# Metabolites identified in pooled tissues of purslane (Portulaca oleracea)

Purslane (Portulaca oleracea) is a succulent weed and leafy vegetable that is rich in phenolic compounds. Several of its tissues were combined and analysed by liquid chromatography with tandem mass spectrometry. Compounds were named by matching their fragment spectra against reference libraries, so the list is qualitative and covers only a small part of the plant's metabolites.

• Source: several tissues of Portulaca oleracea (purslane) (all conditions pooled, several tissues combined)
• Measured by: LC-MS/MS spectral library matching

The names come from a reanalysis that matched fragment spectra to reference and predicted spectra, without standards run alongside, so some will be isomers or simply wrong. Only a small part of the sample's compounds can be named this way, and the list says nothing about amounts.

• 5'-Methylthioadenosine
• 5-O-Caffeoyl-4-O-sinapoylquinic acid
• Asp-Phe
• Chlorogenic acid
• Choline
• Feruloylputrescine
• Feruloyltyramine
• Glutamine
• Histidine
• Jasmonic acid
• Loliolide
• Met-Phe
• N-Feruloyl-3-methoxytyramine
• N-trans-Caffeoyltyramine
• N-trans-Feruloyloctopamine
• Pantothenic acid
• Phe-Met
• Phe-Phe
• Phenylethanolamine
• Phosphocholine
• Riboflavin
• S-Adenosylmethionine
• Sinapic acid
• Syringaldehyde
• Trp-Phe
• Tryptophan

A prominent group here are hydroxycinnamic acid amides, in which ferulic or caffeic acid is linked to tyramine, octopamine, 3-methoxytyramine or putrescine. Such phenolic amides have been reported in purslane. Every name comes from a single library match, so isomers such as Met-Phe and Phe-Met cannot be told apart reliably.